**Neurospora crassa NCU06338 (DNA topoisomerase 2)**

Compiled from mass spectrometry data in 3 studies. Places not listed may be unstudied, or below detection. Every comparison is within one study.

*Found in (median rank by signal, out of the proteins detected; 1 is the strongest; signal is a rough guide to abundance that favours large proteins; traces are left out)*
* mycelium [#730 of 3600 (1 study)]
* conidia [#1200 of 3600 (1 study)]
* cultured cells [#1300 of 3200 (2 studies, 890 to 1800)]